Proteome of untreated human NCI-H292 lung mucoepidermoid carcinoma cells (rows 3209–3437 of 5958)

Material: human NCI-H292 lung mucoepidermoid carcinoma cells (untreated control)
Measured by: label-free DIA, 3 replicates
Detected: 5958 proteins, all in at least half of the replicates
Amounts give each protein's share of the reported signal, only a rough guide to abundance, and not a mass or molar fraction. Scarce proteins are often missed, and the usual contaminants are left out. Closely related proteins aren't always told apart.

| Gene name | Description | Share (ppm) |
| --- | --- | --- |
| GAK | Cyclin-G-associated kinase | 36 |
| ACSS2 | Acetyl-coenzyme A synthetase, cytoplasmic | 36 |
| PRRC2A | Protein PRRC2A | 36 |
| NOP16 | Nucleolar protein 16 | 36 |
| PRIM2 | DNA primase large subunit | 36 |
| DNAJC10 | DnaJ homolog subfamily C member 10 | 36 |
| APOOL | MICOS complex subunit MIC27 | 36 |
| CYTH3 | Cytohesin-3 | 36 |
| MYO5B | Unconventional myosin-Vb | 36 |
| CHMP2B | Charged multivesicular body protein 2b | 36 |
| TGS1 | Trimethylguanosine synthase | 36 |
| MED15 | Mediator of RNA polymerase II transcription subunit 15 | 36 |
| ATR | Serine/threonine-protein kinase ATR | 36 |
| IGF2R | Cation-independent mannose-6-phosphate receptor | 36 |
| COG5 | Conserved oligomeric Golgi complex subunit 5 | 36 |
| CDK17 | Cyclin-dependent kinase 17 | 36 |
| ERC1 | ELKS/Rab6-interacting/CAST family member 1 | 36 |
| MLH1 | DNA mismatch repair protein Mlh1 | 36 |
| THUMPD3 | tRNA (guanine(6)-N(2))-methyltransferase THUMP3 | 36 |
| NUP188 | Nucleoporin NUP188 | 36 |
| MINPP1 | Multiple inositol polyphosphate phosphatase 1 | 36 |
| SPNS1 | Protein spinster homolog 1 | 36 |
| MFF | Mitochondrial fission factor | 36 |
| RRM2 | Ribonucleoside-diphosphate reductase subunit M2 | 36 |
| GATAD2B | Transcriptional repressor p66-beta | 36 |
| COPS7B | COP9 signalosome complex subunit 7b | 36 |
| COPS8 | COP9 signalosome complex subunit 8 | 36 |
| MNAT1 | CDK-activating kinase assembly factor MAT1 | 36 |
| FKBP5 | Peptidyl-prolyl cis-trans isomerase FKBP5 | 36 |
| ATP6V1C1 | V-type proton ATPase subunit C 1 | 36 |
| MITF | Microphthalmia-associated transcription factor | 36 |
| CLDN4 | Claudin-4 | 36 |
| RPRD2 | Regulation of nuclear pre-mRNA domain-containing protein 2 | 36 |
| PLEK2 | Pleckstrin-2 | 36 |
| FOSL2 | Fos-related antigen 2 | 36 |
| SMARCD2 | SWI/SNF-related matrix-associated actin-dependent regulator of chromatin subfamily D member 2 | 36 |
| FUCA1 | Tissue alpha-L-fucosidase | 36 |
| TXNDC9 | Thioredoxin domain-containing protein 9 | 36 |
| POLR1E | DNA-directed RNA polymerase I subunit RPA49 | 36 |
| RAB11FIP5 | Rab11 family-interacting protein 5 | 36 |
| RAB38 | Ras-related protein Rab-38 | 36 |
| CHCHD6 | MICOS complex subunit MIC25 | 36 |
| WIPI2 | WD repeat domain phosphoinositide-interacting protein 2 | 36 |
| WASHC3 | WASH complex subunit 3 | 36 |
| COA3 | Cytochrome c oxidase assembly factor 3 homolog, mitochondrial | 36 |
| CCDC97 | Coiled-coil domain-containing protein 97 | 35 |
| ATP6V1G1 | V-type proton ATPase subunit G 1 | 35 |
| ATOX1 | Copper transport protein ATOX1 | 35 |
| ABI2 | Abl interactor 2 | 35 |
| THOC2 | THO complex subunit 2 | 35 |
| NOL10 | Nucleolar protein 10 | 35 |
| L2HGDH | L-2-hydroxyglutarate dehydrogenase, mitochondrial | 35 |
| TRIM65 | E3 ubiquitin-protein ligase TRIM65 | 35 |
| THOC5 | THO complex subunit 5 | 35 |
| CCDC51 | Mitochondrial potassium channel | 35 |
| ELP1 | Elongator complex protein 1 | 35 |
| NIFK | MKI67 FHA domain-interacting nucleolar phosphoprotein | 35 |
| KNTC1 | Kinetochore-associated protein 1 | 35 |
| ANKRD27 | Ankyrin repeat domain-containing protein 27 | 35 |
| UBE4B | Ubiquitin conjugation factor E4 B | 35 |
| DMAP1 | DNA methyltransferase 1-associated protein 1 | 35 |
| DCAF1 | DDB1- and CUL4-associated factor 1 | 35 |
| ABLIM1 | Actin-binding LIM protein 1 | 35 |
| ATAD3B/ATAD3A | ATPase family AAA domain-containing protein 3B | 35 |
| ATF7IP | Activating transcription factor 7-interacting protein 1 | 35 |
| NOM1 | Nucleolar MIF4G domain-containing protein 1 | 35 |
| PLCD3 | 1-phosphatidylinositol 4,5-bisphosphate phosphodiesterase delta-3 | 35 |
| DNAJB12 | DnaJ homolog subfamily B member 12 | 35 |
| TXNRD2 | Thioredoxin reductase 2, mitochondrial | 35 |
| DNAJC5 | DnaJ homolog subfamily C member 5 | 35 |
| YIF1A | Protein YIF1A | 35 |
| GM2A | Ganglioside GM2 activator | 35 |
| LRRC1 | Leucine-rich repeat-containing protein 1 | 35 |
| RNF2 | E3 ubiquitin-protein ligase RING2 | 35 |
| ACYP2 | Acylphosphatase-2 | 35 |
| CEP44 | Centrosomal protein of 44 kDa | 35 |
| UFC1 | Ubiquitin-fold modifier-conjugating enzyme 1 | 35 |
| ALDH6A1 | Methylmalonate-semialdehyde/malonate-semialdehyde dehydrogenase [acylating], mitochondrial | 35 |
| SNX27 | Sorting nexin-27 | 35 |
| USP15 | Ubiquitin carboxyl-terminal hydrolase 15 | 35 |
| PCID2 | PCI domain-containing protein 2 | 35 |
| PLCE1 | 1-phosphatidylinositol 4,5-bisphosphate phosphodiesterase epsilon-1 | 35 |
| MMGT1 | ER membrane protein complex subunit 5 | 35 |
| CLP1 | Polyribonucleotide 5'-hydroxyl-kinase Clp1 | 35 |
| ACTR10 | Actin-related protein 10 | 35 |
| RPUSD2 | Pseudouridylate synthase RPUSD2 | 35 |
| SDF2 | Stromal cell-derived factor 2 | 35 |
| GRPEL1 | GrpE protein homolog 1, mitochondrial | 35 |
| NUBPL | Iron-sulfur cluster transfer protein NUBPL | 35 |
| ALDH3B1 | Aldehyde dehydrogenase family 3 member B1 | 35 |
| NKTR | NK-tumor recognition protein | 35 |
| RAD23A | UV excision repair protein RAD23 homolog A | 35 |
| ZNF346 | Zinc finger protein 346 | 35 |
| MAP7D1 | MAP7 domain-containing protein 1 | 35 |
| KMT2A | Histone-lysine N-methyltransferase 2A | 35 |
| WDR3 | WD repeat-containing protein 3 | 35 |
| GPCPD1 | Glycerophosphocholine phosphodiesterase GPCPD1 | 35 |
| MICOS13 | MICOS complex subunit MIC13 | 34 |
| GOPC | Golgi-associated PDZ and coiled-coil motif-containing protein | 34 |
| MRPS21 | Small ribosomal subunit protein bS21m | 34 |
| SENP3 | Sentrin-specific protease 3 | 34 |
| GATAD2A | Transcriptional repressor p66-alpha | 34 |
| ARFGAP3 | ADP-ribosylation factor GTPase-activating protein 3 | 34 |
| PPHLN1 | Periphilin-1 | 34 |
| CERT1 | Ceramide transfer protein | 34 |
| PKN1 | Serine/threonine-protein kinase N1 | 34 |
| MTPN | Myotrophin | 34 |
| KIF1C | Kinesin-like protein KIF1C | 34 |
| MGLL | Monoglyceride lipase | 34 |
| RPS27L | Ribosomal protein eS27-like | 34 |
| FNBP1 | Formin-binding protein 1 | 34 |
| ZNG1B/ZNG1A | Zinc-regulated GTPase metalloprotein activator 1B | 34 |
| AMPD3 | AMP deaminase 3 | 34 |
| ATP2C1 | Calcium-transporting ATPase type 2C member 1 | 34 |
| PRCC | Proline-rich protein PRCC | 34 |
| LAMTOR2 | Ragulator complex protein LAMTOR2 | 34 |
| HPF1 | Histone PARylation factor 1 | 34 |
| AGR2 | Anterior gradient protein 2 homolog | 34 |
| INPP1 | Inositol polyphosphate 1-phosphatase | 34 |
| ADD2 | Beta-adducin | 34 |
| SPRYD4 | SPRY domain-containing protein 4 | 34 |
| TAP2 | Antigen peptide transporter 2 | 34 |
| VPS13A | Intermembrane lipid transfer protein VPS13A | 34 |
| MFN1 | Mitofusin-1 | 34 |
| PLXNA1 | Plexin-A1 | 34 |
| ISY1 | Pre-mRNA-splicing factor ISY1 homolog | 34 |
| NDC80 | Kinetochore protein NDC80 homolog | 34 |
| CKS1B | Cyclin-dependent kinases regulatory subunit 1 | 34 |
| ALG8 | Dolichyl pyrophosphate Glc1Man9GlcNAc2 alpha-1,3-glucosyltransferase | 34 |
| FHIP2A | FHF complex subunit HOOK interacting protein 2A | 34 |
| CSTF2T | Cleavage stimulation factor subunit 2 tau variant | 34 |
| AKR1C2 | Aldo-keto reductase family 1 member C2 | 34 |
| MKRN2 | E3 ubiquitin-protein ligase makorin-2 | 34 |
| UTP15 | U3 small nucleolar RNA-associated protein 15 homolog | 34 |
| GTF3C1 | General transcription factor 3C polypeptide 1 | 34 |
| TMEM209 | Transmembrane protein 209 | 34 |
| OSBPL1A | Oxysterol-binding protein-related protein 1 | 34 |
| NDUFS7 | NADH dehydrogenase [ubiquinone] iron-sulfur protein 7, mitochondrial | 34 |
| TBCEL | Tubulin-specific chaperone cofactor E-like protein | 34 |
| UBR1 | E3 ubiquitin-protein ligase UBR1 | 34 |
| BAG5 | BAG family molecular chaperone regulator 5 | 34 |
| SPINT2 | Kunitz-type protease inhibitor 2 | 34 |
| SPAG1 | Sperm-associated antigen 1 | 34 |
| PANX1 | Pannexin-1 | 34 |
| ANO10 | Anoctamin-10 | 34 |
| RBM42 | RNA-binding protein 42 | 34 |
| ASH2L | Set1/Ash2 histone methyltransferase complex subunit ASH2 | 34 |
| YIPF5 | Protein YIPF5 | 34 |
| SRGAP1 | SLIT-ROBO Rho GTPase-activating protein 1 | 34 |
| STING1 | Stimulator of interferon genes protein | 34 |
| CHRAC1 | Chromatin accessibility complex protein 1 | 33 |
| GOLPH3L | Golgi phosphoprotein 3-like | 33 |
| PHAX | Phosphorylated adapter RNA export protein | 33 |
| GOLGA3 | Golgin subfamily A member 3 | 33 |
| SMARCAD1 | SWI/SNF-related matrix-associated actin-dependent regulator of chromatin subfamily A containing DEAD/H box 1 | 33 |
| PRKD2 | Serine/threonine-protein kinase D2 | 33 |
| NBEAL2 | Neurobeachin-like protein 2 | 33 |
| CD46 | Membrane cofactor protein | 33 |
| NFYA | Nuclear transcription factor Y subunit alpha | 33 |
| MPZL1 | Myelin protein zero-like protein 1 | 33 |
| TRIM26 | Tripartite motif-containing protein 26 | 33 |
| CCDC18 | Coiled-coil domain-containing protein 18 | 33 |
| NFIC | Nuclear factor 1 C-type | 33 |
| TEX10 | Testis-expressed protein 10 | 33 |
| EXOC1 | Exocyst complex component 1 | 33 |
| NRBP1 | Nuclear receptor-binding protein | 33 |
| ECHDC3 | Enoyl-CoA hydratase domain-containing protein 3, mitochondrial | 33 |
| DDX52 | Probable ATP-dependent RNA helicase DDX52 | 33 |
| ATRX | Transcriptional regulator ATRX | 33 |
| RNF220 | E3 ubiquitin-protein ligase RNF220 | 33 |
| DTD1 | D-aminoacyl-tRNA deacylase 1 | 33 |
| NMI | N-myc-interactor | 33 |
| SCARB1 | Scavenger receptor class B member 1 | 33 |
| LSR | Lipolysis-stimulated lipoprotein receptor | 33 |
| SPAG7 | Sperm-associated antigen 7 | 33 |
| YTHDF3 | YTH domain-containing family protein 3 | 33 |
| IGSF3 | Immunoglobulin superfamily member 3 | 33 |
| CHM | Rab proteins geranylgeranyltransferase component A 1 | 33 |
| PHLDA3 | Pleckstrin homology-like domain family A member 3 | 33 |
| COX6B1 | Cytochrome c oxidase subunit 6B1 | 33 |
| RRAGA | Ras-related GTP-binding protein A | 33 |
| CLCN7 | H(+)/Cl(-) exchange transporter 7 | 33 |
| TP63 | Tumor protein 63 | 33 |
| PCCB | Propionyl-CoA carboxylase beta chain, mitochondrial | 33 |
| PIGS | GPI-anchor transamidase component PIGS | 33 |
| ELMO3 | Engulfment and cell motility protein 3 | 33 |
| TJAP1 | Tight junction-associated protein 1 | 33 |
| HP1BP3 | Heterochromatin protein 1-binding protein 3 | 33 |
| CLASP1 | CLIP-associating protein 1 | 33 |
| MRM1 | rRNA methyltransferase 1, mitochondrial | 33 |
| EXOC8 | Exocyst complex component 8 | 33 |
| MAPRE3 | Microtubule-associated protein RP/EB family member 3 | 33 |
| AGPAT5 | 1-acyl-sn-glycerol-3-phosphate acyltransferase epsilon | 33 |
| UBAC2 | Ubiquitin-associated domain-containing protein 2 | 33 |
| VPS35L | VPS35 endosomal protein-sorting factor-like | 33 |
| COQ8B | Atypical kinase COQ8B, mitochondrial | 33 |
| POLDIP3 | Polymerase delta-interacting protein 3 | 33 |
| COBLL1 | Cordon-bleu protein-like 1 | 33 |
| TFCP2 | Alpha-globin transcription factor CP2 | 33 |
| RAB9A | Ras-related protein Rab-9A | 33 |
| YTHDF1 | YTH domain-containing family protein 1 | 33 |
| NAGLU | Alpha-N-acetylglucosaminidase | 33 |
| PYCARD | Apoptosis-associated speck-like protein containing a CARD | 33 |
| PTP4A1 | Protein tyrosine phosphatase type IVA 1 | 33 |
| GPHN | Gephyrin | 33 |
| GAMT | Guanidinoacetate N-methyltransferase | 33 |
| PEA15 | Astrocytic phosphoprotein PEA-15 | 33 |
| IPO11 | Importin-11 | 32 |
| PPP2R5A | Serine/threonine-protein phosphatase 2A 56 kDa regulatory subunit alpha isoform | 32 |
| AAGAB | Alpha- and gamma-adaptin-binding protein p34 | 32 |
| UBR5 | E3 ubiquitin-protein ligase UBR5 | 32 |
| CIT | Citron Rho-interacting kinase | 32 |
| TOP2B | DNA topoisomerase 2-beta | 32 |
| SPATS2 | Spermatogenesis-associated serine-rich protein 2 | 32 |
| TCP11L1 | T-complex protein 11-like protein 1 | 32 |
| BPNT2 | Golgi-resident adenosine 3',5'-bisphosphate 3'-phosphatase | 32 |
| FARP2 | FERM, ARHGEF and pleckstrin domain-containing protein 2 | 32 |
| DHCR24 | Delta(24)-sterol reductase | 32 |
| CDC23 | Cell division cycle protein 23 homolog | 32 |
| CUSTOS | Protein CUSTOS | 32 |
| DHODH | Dihydroorotate dehydrogenase (quinone), mitochondrial | 32 |
| RABL6 | Rab-like protein 6 | 32 |
| CCT6B | T-complex protein 1 subunit zeta-2 | 32 |
| CDK9 | Cyclin-dependent kinase 9 | 32 |
| CHCHD1 | Small ribosomal subunit protein mS37 | 32 |
| NEDD4L | E3 ubiquitin-protein ligase NEDD4-like | 32 |
| RPS6KA4 | Ribosomal protein S6 kinase alpha-4 | 32 |
| MPHOSPH10 | U3 small nucleolar ribonucleoprotein protein MPP10 | 32 |
| PIP4P1 | Type 1 phosphatidylinositol 4,5-bisphosphate 4-phosphatase | 32 |